**Lysosome immunoprecipitation versus untagged background in mouse Neuro-2a cells expressing human APOE3 (rows 1–379 of 759)**

Mouse Neuro-2a neuroblastoma cells stably expressing human apolipoprotein E3, the common, neutral-risk variant, were given the HA-tagged lysosomal membrane protein TMEM192-3xHA. Lysosomes were captured from cell homogenates with anti-HA magnetic beads, and untagged APOE3 cells were processed identically to measure nonspecific binding to the beads.

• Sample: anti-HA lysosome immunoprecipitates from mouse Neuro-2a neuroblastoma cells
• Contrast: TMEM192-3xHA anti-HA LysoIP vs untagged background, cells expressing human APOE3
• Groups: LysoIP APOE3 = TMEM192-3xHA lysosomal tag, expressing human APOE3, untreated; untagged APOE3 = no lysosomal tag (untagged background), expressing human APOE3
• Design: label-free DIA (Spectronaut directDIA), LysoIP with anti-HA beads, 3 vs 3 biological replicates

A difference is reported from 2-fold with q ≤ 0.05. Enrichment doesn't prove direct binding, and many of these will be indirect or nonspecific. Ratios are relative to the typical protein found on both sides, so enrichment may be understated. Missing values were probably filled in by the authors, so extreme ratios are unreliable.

Of 3814 proteins tested, 759 were enriched.

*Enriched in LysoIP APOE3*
Slc38a7 (Sodium-coupled neutral amino acid transporter 7): 35000×; Stard3nl (STARD3 N-terminal-like protein): 24000×; Cln3 (Battenin): 23000×; Slc17a5 (Sialin): 14000×; Ppp1r14b (Protein phosphatase 1 regulatory subunit 14B): 11000×; Rragb (Ras-related GTP-binding protein B): 10000×; Rhbdf1 (Inactive rhomboid protein 1): 7100×; Rps6kc1 (Ribosomal protein S6 kinase delta-1): 7100×; Unc93b1 (Protein unc-93 homolog B1): 7000×; Abcd4 (Lysosomal cobalamin transporter ABCD4): 6500×; Atp6v0c (V-type proton ATPase 16 kDa proteolipid subunit c): 6100×; Grk2 (Beta-adrenergic receptor kinase 1): 5800×; Akt1s1 (Proline-rich AKT1 substrate 1): 5500×; Zdhhc21 (Palmitoyltransferase ZDHHC21): 3700×; Tmeff1 (Tomoregulin-1): 3500×.
Dusp3 (Dual specificity protein phosphatase 3): 3400×; Zbtb8os (Protein archease): 3300×; Baiap2l1 (BAR/IMD domain-containing adapter protein 2-like 1): 2900×; St6gal1 (Beta-galactoside alpha-2,6-sialyltransferase 1): 2600×; Trim14 (Tripartite motif-containing protein 14): 2400×; Slc26a11 (Sodium-independent sulfate anion transporter): 2300×; Htr3a (5-hydroxytryptamine receptor 3A): 1700×; Nans (N-acetylneuraminate-9-phosphate synthase): 1600×; Atp13a2 (Polyamine-transporting ATPase 13A2): 1600×; Def8 (Differentially expressed in FDCP 8): 1600×; Arl2 (ADP-ribosylation factor-like protein 2): 1500×; Naga (Alpha-N-acetylgalactosaminidase): 1400×; Esd (S-formylglutathione hydrolase): 1200×; Pygl (Glycogen phosphorylase, liver form): 1200×; Mxra8 (Matrix remodeling-associated protein 8): 1100×.
Pacsin1 (Protein kinase C and casein kinase substrate in neurons protein 1): 970×; Arl13b (ADP-ribosylation factor-like protein 13B): 970×; Jpt2 (Jupiter microtubule associated homolog 2): 820×; Pikfyve (1-phosphatidylinositol 3-phosphate 5-kinase): 820×; Vps37b (Vacuolar protein sorting-associated protein 37B): 650×; Trappc11 (Trafficking protein particle complex subunit 11): 600×; Gsk3a (Glycogen synthase kinase-3 alpha): 590×; Epg5 (Ectopic P granules protein 5 homolog): 570×; Gripap1 (GRIP1-associated protein 1): 510×; Pin4 (Peptidyl-prolyl cis-trans isomerase NIMA-interacting 4): 510×; Rabep2 (Rab GTPase-binding effector protein 2): 470×; Fuca1 (Tissue alpha-L-fucosidase): 440×; Nt5c3b (7-methylguanosine phosphate-specific 5'-nucleotidase): 430×; Tmem175 (Endosomal/lysosomal proton channel TMEM175): 420×; Blvra (Biliverdin reductase A): 370×.
Crlf2 (Cytokine receptor-like factor 2): 350×; Mvb12b (Multivesicular body subunit 12B): 300×; Epdr1 (Mammalian ependymin-related protein 1): 290×; Slc36a1 (Proton-coupled amino acid transporter 1): 280×; Cln5 (Bis(monoacylglycero)phosphate synthase CLN5): 230×; Ube3a (Ubiquitin-protein ligase E3A): 200×; Bcas1 (Breast carcinoma-amplified sequence 1 homolog): 190×; Borcs5 (BLOC-1-related complex subunit 5): 120×; Slc35f6 (Solute carrier family 35 member F6): 120×; Atrn (Attractin): 110×; Brox (BRO1 domain-containing protein BROX): 110×; Slc2a6 (Solute carrier family 2, facilitated glucose transporter member 6): 110×; Lmbrd1 (Lysosomal cobalamin transport escort protein LMBD1): 100×; Slc38a9 (Neutral amino acid transporter 9): 100×; Gns (N-acetylglucosamine-6-sulfatase): 96×.
Mvb12a (Multivesicular body subunit 12A): 90×; Glb1 (Beta-galactosidase): 84×; Gmfb (Glia maturation factor beta): 76×; Abcb6 (ATP-binding cassette sub-family B member 6): 70×; Stk11ip (Serine/threonine-protein kinase 11-interacting protein): 70×; Ttyh3 (Protein tweety homolog 3): 68×; Plekhb2 (Pleckstrin homology domain-containing family B member 2): 67×; Gba1 (Lysosomal acid glucosylceramidase): 66×; Enpp5 (Ectonucleotide pyrophosphatase/phosphodiesterase family member 5): 64×; Tmem176b (Transmembrane protein 176B): 60×; Atg2b (Autophagy-related protein 2 homolog B): 57×; Lamtor4 (Ragulator complex protein LAMTOR4): 57×; Bloc1s2 (Biogenesis of lysosome-related organelles complex 1 subunit 2): 56×; Ppt1 (Palmitoyl-protein thioesterase 1): 56×; Fth1 (Ferritin heavy chain): 56×.
Bri3 (Membrane protein BRI3): 55×; Tnip1 (TNFAIP3-interacting protein 1): 54×; Plbd2 (Putative phospholipase B-like 2): 54×; Grb2 (Growth factor receptor-bound protein 2): 53×; Lamp2 (Lysosome-associated membrane glycoprotein 2): 53×; Clcn7 (H(+)/Cl(-) exchange transporter 7): 53×; Mreg (Melanoregulin): 51×; Tspan3 (Tetraspanin-3): 51×; Npc1 (NPC intracellular cholesterol transporter 1): 50×; Lamtor1 (Ragulator complex protein LAMTOR1): 49×; Gabarapl2 (Gamma-aminobutyric acid receptor-associated protein-like 2): 49×; Gla (Alpha-galactosidase A): 48×; Acot7 (Cytosolic acyl coenzyme A thioester hydrolase): 46×; Lamtor3 (Ragulator complex protein LAMTOR3): 46×; Scpep1 (Retinoid-inducible serine carboxypeptidase): 44×.
Ftl1 (Ferritin light chain 1): 43×; Gaa (Lysosomal alpha-glucosidase): 42×; Ppt2 (Lysosomal thioesterase PPT2): 42×; Wbp2 (WW domain-binding protein 2): 41×; Ubxn1 (UBX domain-containing protein 1): 41×; Tm7sf3 (Transmembrane 7 superfamily member 3): 41×; Arl8a (ADP-ribosylation factor-like protein 8A): 40×; Hexb (Beta-hexosaminidase subunit beta): 40×; Arl8b (ADP-ribosylation factor-like protein 8B): 39×; Rragc (Ras-related GTP-binding protein C): 38×; FRRS1 (Ferric-chelate reductase 1): 38×; Tnfrsf1a (Tumor necrosis factor receptor superfamily member 1A): 38×; Rnaset2a/Rnaset2b (Ribonuclease T2-A): 37×; Pip4p2 (Type 2 phosphatidylinositol 4,5-bisphosphate 4-phosphatase): 37×; Enpp4 (Bis(5'-adenosyl)-triphosphatase enpp4): 36×.
Nhlrc3 (NHL repeat-containing protein 3): 36×; Septin5 (Septin-5): 36×; Nutf2 (Nuclear transport factor 2): 35×; Gusb (Beta-glucuronidase): 35×; Tmem59 (Transmembrane protein 59): 35×; Tpp1 (Tripeptidyl-peptidase 1): 33×; Cmpk1 (UMP-CMP kinase): 33×; Acp2 (Lysosomal acid phosphatase): 32×; Scarb2 (Lysosome membrane protein 2): 32×; Ptpra (Receptor-type tyrosine-protein phosphatase alpha): 32×; Stx17 (Syntaxin-17): 31×; Pld3 (5'-3' exonuclease PLD3): 31×; Kptn (KICSTOR complex protein kaptin): 30×; Snapin (SNARE-associated protein Snapin): 30×; Tmsb10 (Thymosin beta-10): 29×.
Ccz1 (Vacuolar fusion protein CCZ1 homolog): 29×; Homer3 (Homer protein homolog 3): 29×; Abhd17b (Alpha/beta hydrolase domain-containing protein 17B): 29×; Tmem106b (Transmembrane protein 106B): 29×; Lamp1 (Lysosome-associated membrane glycoprotein 1): 28×; Ctsa (Lysosomal protective protein): 28×; Psap (Prosaposin): 28×; Lipa (Lysosomal acid lipase/cholesteryl ester hydrolase): 28×; Gabarap (Gamma-aminobutyric acid receptor-associated protein): 28×; Ctsb (Cathepsin B): 28×; Lamtor2 (Ragulator complex protein LAMTOR2): 28×; Dpp7 (Dipeptidyl peptidase 2): 28×; Pttg1ip (Pituitary tumor-transforming gene 1 protein-interacting protein): 28×; Cd63 (CD63 antigen): 28×; Serinc1 (Serine incorporator 1): 28×.
Manba (Beta-mannosidase): 27×; Sdcbp (Syntenin-1): 26×; Sod1 (Superoxide dismutase [Cu-Zn]): 26×; Mfsd1 (Lysosomal dipeptide transporter MFSD1): 26×; Wdr81 (WD repeat-containing protein 81): 26×; Hexa (Beta-hexosaminidase subunit alpha): 26×; Glo1 (Lactoylglutathione lyase): 26×; Asah1 (Acid ceramidase): 25×; Grn (Progranulin): 25×; Bpnt1 (3'(2'),5'-bisphosphate nucleotidase 1): 25×; Scrn1 (Secernin-1): 24×; Wdr24 (GATOR2 complex protein WDR24): 24×; Atp6v1f (V-type proton ATPase subunit F): 24×; Map2 (Microtubule-associated protein 2): 24×; Lgmn (Legumain): 24×.
Npc2 (NPC intracellular cholesterol transporter 2): 24×; Ctsd (Cathepsin D): 23×; Ctsz (Cathepsin Z): 23×; Lgals3bp (Galectin-3-binding protein): 23×; Kxd1 (KxDL motif-containing protein 1): 23×; Wdr91 (WD repeat-containing protein 91): 23×; Pip4p1 (Type 1 phosphatidylinositol 4,5-bisphosphate 4-phosphatase): 23×; Pgd (6-phosphogluconate dehydrogenase, decarboxylating): 22×; Abcc5 (ATP-binding cassette sub-family C member 5): 22×; Spns1 (Protein spinster homolog 1): 22×; Acvr2a (Activin receptor type-2A): 22×; Atp6v1a (V-type proton ATPase catalytic subunit A): 22×; Neu1 (Sialidase-1): 21×; Slc12a9 (Solute carrier family 12 member 9): 21×; Pik3c3 (Phosphatidylinositol 3-kinase catalytic subunit type 3): 21×.
Tyro3 (Tyrosine-protein kinase receptor TYRO3): 21×; Abca3 (Phospholipid-transporting ATPase ABCA3): 21×; Got1 (Aspartate aminotransferase, cytoplasmic): 21×; Tollip (Toll-interacting protein): 21×; Gabarapl1 (Gamma-aminobutyric acid receptor-associated protein-like 1): 20×; Tspan7 (Tetraspanin-7): 20×; Seh1l (Nucleoporin SEH1): 20×; Szt2 (KICSTOR complex protein SZT2): 20×; Gch1 (GTP cyclohydrolase 1): 20×; Pi4k2a (Phosphatidylinositol 4-kinase type 2-alpha): 19×; Atp6v1h (V-type proton ATPase subunit H): 19×; Cnr1 (Cannabinoid receptor 1): 19×; Mcoln1 (Mucolipin-1): 19×; Rmc1 (Regulator of MON1-CCZ1 complex): 19×; Mtap (S-methyl-5'-thioadenosine phosphorylase): 18×.
Slc15a4 (Solute carrier family 15 member 4): 18×; Mios (GATOR2 complex protein MIOS): 18×; Vps16 (Vacuolar protein sorting-associated protein 16 homolog): 17×; Marchf11 (E3 ubiquitin-protein ligase MARCHF11): 17×; Pebp1 (Phosphatidylethanolamine-binding protein 1): 17×; Gdap2 (Ganglioside-induced differentiation-associated protein 2): 17×; Vps41 (Vacuolar protein sorting-associated protein 41 homolog): 17×; Rb1cc1 (RB1-inducible coiled-coil protein 1): 17×; Atp6v0a1 (V-type proton ATPase 116 kDa subunit a 1): 17×; Aars2 (Alanine--tRNA ligase, mitochondrial): 17×; Borcs7 (BLOC-1-related complex subunit 7): 17×; Vps11 (Vacuolar protein sorting-associated protein 11 homolog): 17×; Txnrd1 (Thioredoxin reductase 1, cytoplasmic): 16×; Atp6v1g1 (V-type proton ATPase subunit G 1): 16×; Atp6v0d1 (V-type proton ATPase subunit d 1): 16×.
Uchl3 (Ubiquitin carboxyl-terminal hydrolase isozyme L3): 16×; Psen2 (Presenilin-2): 16×; Rubcn (Run domain Beclin-1-interacting and cysteine-rich domain-containing protein): 16×; Pfn2 (Profilin-2): 16×; Atox1 (Copper transport protein ATOX1): 16×; Ncstn (Nicastrin): 16×; Stom (Stomatin): 15×; Vamp8 (Vesicle-associated membrane protein 8): 15×; Ptpa (Serine/threonine-protein phosphatase 2A activator): 15×; Gstp1 (Glutathione S-transferase P 1): 15×; Pla2g15 (Lysosomal phospholipase A and acyltransferase): 15×; Syt11 (Synaptotagmin-11): 15×; Pcdhga4 (Protocadherin gamma-A4): 15×; Vps29 (Vacuolar protein sorting-associated protein 29): 15×; Pfkm (ATP-dependent 6-phosphofructokinase, muscle type): 15×.
Tmem192 (Transmembrane protein 192): 15×; Rnf149 (E3 ubiquitin-protein ligase RNF149): 15×; Tom1 (Target of Myb1 membrane trafficking protein): 14×; Atp6v1c1 (V-type proton ATPase subunit C 1): 14×; Slc29a3 (Equilibrative nucleoside transporter 3): 14×; Aga (N(4)-(beta-N-acetylglucosaminyl)-L-asparaginase): 14×; Keap1 (Kelch-like ECH-associated protein 1): 14×; Pgk1 (Phosphoglycerate kinase 1): 14×; Tom1l2 (TOM1-like protein 2): 14×; Naaa (N-acylethanolamine-hydrolyzing acid amidase): 14×; Nsg1 (Neuronal vesicle trafficking-associated protein 1): 14×; Chmp4b (Charged multivesicular body protein 4b): 14×; Ptgr3 (Prostaglandin reductase-3): 14×; Tmem63b (Mechanosensitive cation channel TMEM63B): 13×; Map1lc3a (Microtubule-associated protein 1 light chain 3 alpha): 13×.
Tgfbr1 (TGF-beta receptor type-1): 13×; Flot2 (Flotillin-2): 13×; Hgsnat (Heparan-alpha-glucosaminide N-acetyltransferase): 13×; Atp6v1e1 (V-type proton ATPase subunit E 1): 13×; Wdfy1 (WD repeat and FYVE domain-containing protein 1): 13×; Prep (Prolyl endopeptidase): 13×; Hap1 (Huntingtin-associated protein 1): 13×; Crip1 (Cysteine-rich protein 1): 13×; Fuca2 (Plasma alpha-L-fucosidase): 13×; Lamtor5 (Ragulator complex protein LAMTOR5): 13×; Vamp7 (Vesicle-associated membrane protein 7): 13×; Atp6v1d (V-type proton ATPase subunit D): 13×; Arrdc3 (Arrestin domain-containing protein 3): 13×; Man2b2 (Epididymis-specific alpha-mannosidase): 13×; Sqstm1 (Sequestosome-1): 13×.
Ptpn11 (Tyrosine-protein phosphatase non-receptor type 11): 13×; Rap1gds1 (Rap1 GTPase-GDP dissociation stimulator 1): 13×; Galns (N-acetylgalactosamine-6-sulfatase): 13×; Prkar1a (cAMP-dependent protein kinase type I-alpha regulatory subunit): 13×; Flot1 (Flotillin-1): 12×; P2rx4 (P2X purinoceptor 4): 12×; Snx11 (Sorting nexin-11): 12×; Fkbp1a (Peptidyl-prolyl cis-trans isomerase FKBP1A): 12×; Tmem9 (Proton-transporting V-type ATPase complex assembly regulator TMEM9): 12×; Rab39b (Ras-related protein Rab-39B): 12×; Pi4k2b (Phosphatidylinositol 4-kinase type 2-beta): 12×; Pdxp (Chronophin): 12×; Mlst8 (Target of rapamycin complex subunit LST8): 12×; Tbca (Tubulin-specific chaperone A): 12×; Glmp (Glycosylated lysosomal membrane protein): 12×.
Tmem106a (Transmembrane protein 106A): 12×; Vti1b (Vesicle transport through interaction with t-SNAREs homolog 1B): 12×; Alad (Delta-aminolevulinic acid dehydratase): 12×; Unc5b (Netrin receptor UNC5B): 12×; Arsa (Arylsulfatase A): 12×; Ttyh2 (Protein tweety homolog 2): 12×; Asns (Asparagine synthetase [glutamine-hydrolyzing]): 12×; Sh3bgrl3 (SH3 domain-binding glutamic acid-rich-like protein 3): 12×; Rnf213 (E3 ubiquitin-protein ligase RNF213): 12×; Pfkl (ATP-dependent 6-phosphofructokinase, liver type): 12×; Borcs6 (BLOC-1-related complex subunit 6): 12×; Aldoa (Fructose-bisphosphate aldolase A): 11×; Pgls (6-phosphogluconolactonase): 11×; S100a6 (Protein S100-A6): 11×; Plscr3 (Phospholipid scramblase 3): 11×.
Dbi (Acyl-CoA-binding protein): 11×; Gclm (Glutamate--cysteine ligase regulatory subunit): 11×; Syap1 (Synapse-associated protein 1): 11×; Sema4b (Semaphorin-4B): 11×; Spred1 (Sprouty-related, EVH1 domain-containing protein 1): 11×; Stx8 (Syntaxin-8): 11×; Nmnat2 (Nicotinamide/nicotinic acid mononucleotide adenylyltransferase 2): 11×; Nbr1 (Next to BRCA1 gene 1 protein): 11×; Pgm1 (Phosphoglucomutase-1): 11×; Adss2 (Adenylosuccinate synthetase isozyme 2): 11×; Atp6v1b2 (V-type proton ATPase subunit B, brain isoform): 10×; Tbc1d5 (TBC1 domain family member 5): 10×; Clcn6 (H(+)/Cl(-) exchange transporter 6): 10×; Spred2 (Sprouty-related, EVH1 domain-containing protein 2): 10×; Meak7 (MTOR-associated protein MEAK7): 10×.
Rab9a (Ras-related protein Rab-9A): 10×; Lrp12 (Low-density lipoprotein receptor-related protein 12): 10×; Rab7a (Ras-related protein Rab-7a): 10×; Spg21 (Maspardin): 10×; Rufy1 (RUN and FYVE domain-containing protein 1): 10×; Pfdn1 (Prefoldin subunit 1): 9.8×; Wdr48 (WD repeat-containing protein 48): 9.7×; Aarsd1 (Alanyl-tRNA editing protein Aarsd1): 9.6×; Vps33a (Vacuolar protein sorting-associated protein 33A): 9.5×; Rheb (GTP-binding protein Rheb): 9.5×; Slc38a2 (Sodium-coupled neutral amino acid symporter 2): 9.4×; Irgm1 (Immunity-related GTPase family M protein 1): 9.4×; Pgam1 (Phosphoglycerate mutase 1): 9.4×; Il6st (Interleukin-6 receptor subunit beta): 9.4×; Slc7a14 (Solute carrier family 7 member 14): 9.4×.
Tpi1 (Triosephosphate isomerase): 9.3×; Ahctf1 (Protein ELYS): 9.3×; Ugp2 (UTP--glucose-1-phosphate uridylyltransferase): 9.3×; Mon1b (Vacuolar fusion protein MON1 homolog B): 9.2×; Pafah1b2 (Platelet-activating factor acetylhydrolase IB subunit alpha2): 9.2×; Rspry1 (RING finger and SPRY domain-containing protein 1): 9.2×; Snx12 (Sorting nexin-12): 9.1×; Uchl1 (Ubiquitin carboxyl-terminal hydrolase isozyme L1): 9×; Gdi2 (Rab GDP dissociation inhibitor beta): 9×; Ndfip1 (NEDD4 family-interacting protein 1): 9×; Arhgdia (Rho GDP-dissociation inhibitor 1): 8.8×; Atp8a1 (Phospholipid-transporting ATPase IA): 8.8×; Vta1 (Vacuolar protein sorting-associated protein VTA1 homolog): 8.8×; Psat1 (Phosphoserine aminotransferase): 8.8×; Nars1 (Asparagine--tRNA ligase, cytoplasmic): 8.8×.
Ppa1 (Inorganic pyrophosphatase): 8.7×; Nme2 (Nucleoside diphosphate kinase B): 8.6×; Usp15 (Ubiquitin carboxyl-terminal hydrolase 15): 8.6×; Srm (Spermidine synthase): 8.6×; Akr1b1 (Aldo-keto reductase family 1 member B1): 8.6×; Sez6l2 (Seizure 6-like protein 2): 8.6×; Usp8 (Ubiquitin carboxyl-terminal hydrolase 8): 8.5×; Stard3 (StAR-related lipid transfer protein 3): 8.5×; Itm2b (Integral membrane protein 2B): 8.5×; Ppp2r5e (Serine/threonine-protein phosphatase 2A 56 kDa regulatory subunit epsilon isoform): 8.4×; Vamp4 (Vesicle-associated membrane protein 4): 8.4×; Ciapin1 (Anamorsin): 8.4×; Zdhhc5 (Palmitoyltransferase ZDHHC5): 8.4×; Ccpg1 (Cell cycle progression protein 1): 8.3×; Pmm1 (Phosphomannomutase 1): 8.3×.
Rhou (Rho-related GTP-binding protein RhoU): 8.3×; Slc20a1 (Sodium-dependent phosphate transporter 1): 8.3×; Ppia (Peptidyl-prolyl cis-trans isomerase A): 8.2×; Vps18 (Vacuolar protein sorting-associated protein 18 homolog): 8.2×; Ddr1 (Epithelial discoidin domain-containing receptor 1): 8.2×; Cystm1 (Cysteine-rich and transmembrane domain-containing protein 1): 8.1×; Ctso (Cathepsin O): 8.1×; Vat1l (Synaptic vesicle membrane protein VAT-1 homolog-like): 8.1×; Cstb (Cystatin-B): 8×; G6pdx (Glucose-6-phosphate 1-dehydrogenase X): 8×; Bace2 (Beta-secretase 2): 8×; Nme1 (Nucleoside diphosphate kinase A): 7.9×; Fnip1 (Folliculin-interacting protein 1): 7.9×; Ldha (L-lactate dehydrogenase A chain): 7.9×; Derl1 (Derlin-1): 7.9×.
Fabp5 (Fatty acid-binding protein 5): 7.9×; Stmn4 (Stathmin-4): 7.9×; Tpcn1 (Two pore calcium channel protein 1): 7.9×; Tanc1 (Protein TANC1): 7.8×; Rufy3 (Protein RUFY3): 7.8×; Uvrag (UV radiation resistance-associated protein): 7.7×; Shc1 (SHC-transforming protein 1): 7.7×; Optn (Optineurin): 7.6×; Ube2v1 (Ubiquitin-conjugating enzyme E2 variant 1): 7.6×; Asl (Argininosuccinate lyase): 7.3×; Hspb8 (Heat shock protein beta-8): 7.3×; Rraga (Ras-related GTP-binding protein A): 7.3×; Tsg101 (Tumor susceptibility gene 101 protein): 7.2×; Lnpep (Leucyl-cystinyl aminopeptidase): 7.2×; Qdpr (Dihydropteridine reductase): 7.1×.
Daglb (Diacylglycerol lipase-beta): 7.1×; Pcyox1 (Prenylcysteine oxidase 1): 7×; Galk1 (Galactokinase): 7×; Vps39 (Vam6/Vps39-like protein): 7×; Lgals8 (Galectin-8): 6.9×; Ubqln2 (Ubiquilin-2): 6.9×; Eno1 (Alpha-enolase): 6.9×; Eea1 (Early endosome antigen 1): 6.9×; Anxa4 (Annexin A4): 6.9×; Vbp1 (Prefoldin subunit 3): 6.8×; Glrx3 (Glutaredoxin-3): 6.8×; Fdps (Farnesyl pyrophosphate synthase): 6.8×; Ranbp1 (Ran-specific GTPase-activating protein): 6.8×; Gpi (Glucose-6-phosphate isomerase): 6.8×; Lrsam1 (E3 ubiquitin-protein ligase LRSAM1): 6.7×.
Idh1 (Isocitrate dehydrogenase [NADP] cytoplasmic): 6.7×; Vps4b (Vacuolar protein sorting-associated protein 4B): 6.7×; Sgms1 (Phosphatidylcholine:ceramide cholinephosphotransferase 1): 6.6×; Mapk1 (Mitogen-activated protein kinase 1): 6.5×.

Lysosomal membrane transporters and channels lead the enrichment: SLC38A7, sialin (SLC17A5), the cobalamin transporter ABCD4, the polyamine pump ATP13A2 and the V-ATPase c subunit, alongside hydrolases such as alpha-N-acetylgalactosaminidase and beta-glucuronidase. UNC93B1, which escorts Toll-like receptors to endolysosomes, and Rag/mTORC1-associated proteins (RRAGB, PRAS40) are also strongly enriched. Fold changes in the thousands reflect near-undetectable signal in the untagged background rather than measurable ratios.